Rattus norvegicus Ntmt1 (N-terminal Xaa-Pro-Lys N-methyltransferase 1)

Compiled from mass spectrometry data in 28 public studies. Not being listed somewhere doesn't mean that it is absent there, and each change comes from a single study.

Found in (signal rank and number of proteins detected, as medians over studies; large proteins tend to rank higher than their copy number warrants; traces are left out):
• skeletal muscle: rank 1200 of 2600 (2 studies, 880 to 1500)
• oligodendrocyte precursor cells: rank 1600 of 3400 (1 study)
• heart ventricle: rank 1300 of 2100 (1 study)
• INS-1E cells: rank 3000 of 10000 (1 study)
• cardiomyocytes: rank 1900 of 3500 (2 studies, 1800 to 1900)
• testis: rank 2100 of 4200 (2 studies, 1700 to 2500)
• spermatocytes: rank 2200 of 4300 (1 study)
• astrocytes: rank 2000 of 3700 (1 study)
• cultured neuronal cells: rank 2700 of 6300 (1 study)
• INS-1 832/13 cells: rank 1900 of 3200 (1 study)
• heart primordium: rank 3000 of 7200 (1 study)
• spermatids: rank 2300 of 4200 (1 study)
• PC12 cells: rank 2300 of 3900 (1 study)
• primitive heart tube: rank 3200 of 7100 (1 study)
• heart left ventricle: rank 2300 of 3600 (2 studies, 2200 to 2300)
• heart: rank 2800 of 4600 (5 studies, 1700 to 4300)
• lung: rank 3600 of 7600 (2 studies, 2800 to 4400)
• INS-1 cells: rank 3000 of 5000 (1 study)
• spinal cord: rank 3600 of 7100 (1 study)
• kidney: rank 3200 of 5100 (3 studies, 1400 to 4300)
• Sertoli cells: rank 3000 of 4400 (1 study)
• right ventricle: rank 3300 of 5300 (1 study)
• left ventricle: rank 3600 of 5400 (1 study)
• NR8383 cells: rank 3900 of 6000 (1 study)
• hippocampus: rank 5200 of 8900 (2 studies, 3800 to 6600)

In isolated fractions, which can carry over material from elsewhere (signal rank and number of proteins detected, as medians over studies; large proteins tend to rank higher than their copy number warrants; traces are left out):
• INS-1E cells, cytoplasm: rank 1900 of 6800 (1 study)
• INS-1E cells, nucleus: rank 2700 of 9300 (1 study)

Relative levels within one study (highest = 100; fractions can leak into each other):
• kidney 100, skeletal muscle 85, testis 28, heart 24, down to spleen 12
• skeletal muscle 100, testis 61, lung 45, kidney 38
• fractions of INS-1E cells: cytoplasm 100, nucleus 58, whole 50, membranes 11

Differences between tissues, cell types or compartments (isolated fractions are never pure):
• Rattus norvegicus INS-1E cells | membrane fraction vs total lysate | 5.6x lower (n=3)
• Rattus norvegicus | kidney vs lung | 5.6x higher (n=8, technical repeats)
• Rattus norvegicus | liver vs brain | 11x higher (n=8, technical repeats)
• heart tissue of rats | right atrium vs right ventricle | 2.7x lower (n=3)
• Rattus norvegicus | skeletal muscle vs heart | 4.2x higher (n=8, technical repeats)
• Rattus norvegicus | leg muscle vs kidney | 2.9x higher (n=4)
• Rattus norvegicus | testis vs kidney | 1.7x higher (n=4)